**Lipids in cecal contents of high-fat-fed male 129S1 mice**

Cecal contents were taken from male 129S1 mice purchased from a commercial vendor and fed a lard-based diet with 60% of calories from fat for 12 weeks, then analysed by C8 reversed-phase LC-MS in positive mode. Unlike C57BL/6J, 129 strains resist diet-induced obesity and insulin resistance. Cecal contents combine dietary residue, host secretions and gut bacteria.

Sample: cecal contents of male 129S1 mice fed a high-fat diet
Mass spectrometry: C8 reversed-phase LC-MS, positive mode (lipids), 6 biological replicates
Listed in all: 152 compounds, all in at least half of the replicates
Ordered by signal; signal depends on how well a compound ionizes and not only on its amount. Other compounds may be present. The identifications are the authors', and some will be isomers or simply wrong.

TG 52:0
TG 52:3
TG 54:4
TG 52:2
TG 54:3
TG 50:0
DG 36:2
DG 36:3
DG 34:1
TG 50:2
DG 34:2
TG 50:1
TG 52:4
TG 52:1
CE 18:2
DG 34:0
TG 54:5
TG 54:2
TG 48:0
TG 50:3
DG 36:4
PC 34:1
CE 20:4
PC 34:2
DG 36:1
PC 36:2
PC 36:4
TG 54:1
TG 52:5
TG 54:6
DG 34:3
DG 32:0
LPE 20:0
TG 48:2
PC P-36:3 or PC O-36:4
PC 38:4
Coenzyme Q9
PC 36:1
TG 56:4
DG 32:1
CE 18:1
PC 32:0
TG 50:4
TG 51:0
TG 56:3
PC 36:3
TG 53:3
TG 48:1
DG 36:0
PC 40:6
TG 46:0
SM 18:1;O2/16:0
TG 51:2
PS 38:6
TG 53:2
CE 18:0
TG 51:1
TG 56:5
TG 48:3
MG 18:0
PE P-36:4 or PE O-36:5
TG 49:0
CE 16:0
PC 38:3
DG 38:5
PC O-36:5 or PC P-36:4
LPC 18:0
PC 32:1
PE 36:2
DG 38:4
TG 56:2
PE 36:1
TG 46:1
TG 56:6
PC P-34:1 or PC O-34:2
PE P-36:1 or PE O-36:2
PE P-34:1 or PE O-34:2
LPC 16:0
TG 55:3
PC 38:6
PC 34:0
TG 49:2
TG 56:7
TG 54:7
PE P-36:2 or PE O-36:3
TG 46:2
CE 20:3
PC P-36:2 or PC O-36:3
Cholesterol
SM 18:1;O2/22:0
Cer 18:1;O2/16:0
PC 34:3
PE 38:2
PC P-36:1 or PC O-36:2
TG 49:1
CE 16:1
PC P-34:2 or PC O-34:3
PE P-38:6 or PE O-38:7
Cer 18:1;O2/24:0
CE 22:6
SM 18:1;O2/24:1
TG 44:0
PC 30:0
PC 38:2
PE P-40:6 or PE O-40:7
TG 56:1
SM 18:1;O2/18:0
CE 18:3
PE 36:4
SM 18:1;O2/24:0
TG 49:3
TG 52:6
SM 18:1;O2/20:0
PC P-38:5 or PC O-38:6
TG 48:4
PE 36:3
N-Palmitoyl ethanolamine
TG 44:1
Cer 18:1;O2/22:0
LPE 18:0
TG 56:8
PE 34:0
PC P-36:0 or PC O-36:1
PE 38:6
TG 47:2
PC P-40:6 or PC O-40:7
LPC 18:1
TG 45:0
LPC 20:4
PS 34:0
PC 32:2
TG 55:2
PE 36:0
TG 46:3
TG 44:2
PC 36:0
Cer 18:1;O2/24:1
PE 38:5
SM 18:1;O2/14:0
LPC 20:0
LPE 20:4
LPC O-16:1
PI 38:4
LPE 18:1
SM 18:1;O2/16:1
LPE 22:0
PC 34:4
LPE 16:0
LPC 20:1
LPE 22:6
LPC O-18:1 or LPC P-18:0
LPC 14:0

The most intense signals are triacylglycerols such as TG 52:0, 52:3 and 54:4, along with diacylglycerols like DG 36:2 and 36:3, reflecting dietary fat and its digestion products. Cholesteryl linoleate (CE 18:2) is also prominent. Intensity ranks depend partly on ionization efficiency of each lipid class.